## cpox, Coproporphyrinogen oxidase, Danio rerio

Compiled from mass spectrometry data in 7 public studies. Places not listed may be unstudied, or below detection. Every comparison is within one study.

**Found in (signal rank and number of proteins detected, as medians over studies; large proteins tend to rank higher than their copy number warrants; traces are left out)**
• atrium: rank 600 of 5300 (1 study)
• ventricle: rank 620 of 5000 (1 study)
• liver: rank 1100 of 5200 (1 study)
• heart: rank 560 of 1200 (1 study)
• sperm: rank 2100 of 4700 (1 study)
• larval trunk: rank 2800 of 5700 (1 study)
• PAC2 cells: rank 3100 of 6400 (1 study)
• larva: rank 3500 of 6000 (1 study)